Title: Proline-rich transmembrane protein 3 (Prrt3) in Mus musculus

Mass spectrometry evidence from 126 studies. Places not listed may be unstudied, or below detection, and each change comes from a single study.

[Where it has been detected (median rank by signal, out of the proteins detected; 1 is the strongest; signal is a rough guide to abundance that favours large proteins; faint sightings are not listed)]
cerebrospinal fluid  no. 210 of 1100 (7 studies, 170 to 360)
frontal cortex  no. 990 of 5400 (2 studies, 820 to 1200)
thalamus  no. 1300 of 8800 (1 study)
nucleus accumbens  no. 1300 of 5400 (1 study)
cortex  no. 1600 of 5400 (2 studies, 1400 to 1800)
olfactory bulb  no. 1800 of 5200 (2 studies, 1400 to 2100)
striatum  no. 1900 of 5700 (7 studies, 830 to 2200)
brain  no. 1900 of 5800 (32 studies, middle half 1500 to 2400)
corpus callosum  no. 1900 of 5100 (2 studies, 1600 to 2100)
hippocampus  no. 1800 of 4500 (32 studies, middle half 1600 to 2400)
medial prefrontal cortex  no. 1400 of 2400 (1 study)
cerebral cortex  no. 1900 of 4800 (12 studies, middle half 1300 to 2200)
hippocampal neurons  no. 2600 of 8000 (1 study)
prefrontal cortex  no. 2200 of 5600 (4 studies, 1200 to 2400)
hypothalamus  no. 2400 of 6300 (5 studies, 1700 to 2700)
spinal cord  no. 2400 of 5300 (2 studies, 2200 to 2600)
dentate gyrus  no. 2200 of 3800 (2 studies, 1600 to 2900)
forebrain  no. 2800 of 4700 (2 studies, 1200 to 4300)
cultured hippocampal neurons  no. 2800 of 4400 (1 study)
cerebellum  no. 3500 of 6900 (3 studies, 2500 to 3900)
primary neurons  no. 4100 of 9200 (1 study)
cortical neurons  no. 3900 of 8600 (1 study)

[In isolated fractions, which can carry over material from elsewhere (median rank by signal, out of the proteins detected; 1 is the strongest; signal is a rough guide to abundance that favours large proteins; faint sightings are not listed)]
brain, membranes  no. 420 of 3900 (3 studies, 400 to 790)
forebrain, integral membranes  no. 540 of 1900 (1 study)
cerebral cortex, synaptoneurosomes  no. 1400 of 8600 (1 study)
hippocampus, synaptosomes  no. 1400 of 6600 (2 studies, 610 to 2300)
striatum, synaptosomes  no. 1700 of 7800 (1 study)
cerebral cortex, synaptosomes  no. 1800 of 6400 (2 studies, 1400 to 2200)

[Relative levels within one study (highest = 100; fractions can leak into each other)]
brain 100, kidney 15, liver 13
brain 100, liver 15, kidney 15
brain 100
hippocampus 100, frontal cortex 99, striatum 93, tectum 72, down to cerebellum 17

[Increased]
4 weeks vs 1 week of age — brain of C57BL/6J mice — 4.9x (n=9)

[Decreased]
18 months vs 3 months of age, A30P transgenic — cerebrospinal fluid of mice — 1.9x (n=6)

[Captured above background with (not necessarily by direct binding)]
astrocyte TurboID endfoot pull-down vs tdTomato control pull-down, both LPS-injected — streptavidin pull-downs of biotinylated proteins from isolated cortical blood vessels of adult mice with astrocyte-specific AAV expression — quantified only in TurboID LPS (n=3)

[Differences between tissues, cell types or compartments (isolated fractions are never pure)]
isolated brain endothelial cells vs full brain tissue — Mus musculus — quantified only in Full brain (n=4)
cerebellum vs hippocampus, males — Mus musculus synaptic membranes — 4.7x lower (n=4)
cerebellum vs frontal cortex — Mus musculus — 5.9x lower (n=8)
dorsal spinal cord vs dorsal root ganglia — Mus musculus — quantified only in Spinal cord (n=6)
kidney vs brain — Mus musculus — 6.7x lower (n=2)
kidney vs brain — Mus musculus — 6.8x lower (n=2)
liver vs brain — Mus musculus — 7.8x lower (n=2)
liver vs brain — Mus musculus — 6.7x lower (n=2)

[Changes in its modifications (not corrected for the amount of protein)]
S783 phosphorylation (Q6PE13): P301S (PS19) tauopathy model vs wild type — brain (anterior left hemisphere) of mice — 1.7x higher (n=4)
S789 phosphorylation (Q6PE13): 72 h of epiblast-like cell induction vs untreated — mouse embryonic stem cells (E14TG2a) differentiated towards epiblast-like cells — quantified only in 0 min (n=4)
S791 phosphorylation (Q6PE13): high KCl (56 mM, 5 min) vs low KCl (5.6 mM, 5 min) — cultured hippocampal neurons from mouse embryos (DIV21) — 2.2x higher (n=4)
S799 phosphorylation (Q6PE13): TrkC D240A;D242A knock-in vs wild type — cortex of 4-6 week-old mice — 1.3x lower (n=4)
S799 phosphorylation (Q6PE13): TrkC D240A;D242A knock-in vs wild type — hippocampus of 4-week-old mice — 1.4x lower (n=4)
S820 phosphorylation (Q6PE13): TrkC D240A;D242A knock-in vs wild type — cortex of 4-6 week-old mice — 1.3x higher (n=4)
S820 phosphorylation (Q6PE13): TrkC D240A;D242A knock-in vs wild type — hippocampus of 4-week-old mice — 1.4x higher (n=4)
S920 phosphorylation (Q6PE13): P301S (PS19) tauopathy model vs wild type — brain (anterior left hemisphere) of mice — 3x higher (n=4)